Probable isocitrate dehydrogenase [NAD] gamma 2, mitochondrial (Q8BPC6) in Mus musculus

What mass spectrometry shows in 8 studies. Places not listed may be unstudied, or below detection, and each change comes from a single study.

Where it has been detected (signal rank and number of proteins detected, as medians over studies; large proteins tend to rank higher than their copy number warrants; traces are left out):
sperm [rank 340 of 4200 (3 studies, 190 to 880)]
testis [rank 2700 of 5500 (2 studies, 2400 to 3000)]
round spermatids [rank 3400 of 6100 (2 studies, 2200 to 4500)]

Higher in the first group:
sorted male germ cells from mouse testis | round spermatids vs late diplotene spermatocytes | quantified only in Round spermatids (n=3)

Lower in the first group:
testes of adult mice | Mov10l1 conditional knockout vs littermate control | 12x (n=5)
testis of six-week-old male C57 mice | NHWD870 (4 mg/kg, 3 weeks) vs untreated | 1.6x (n=3)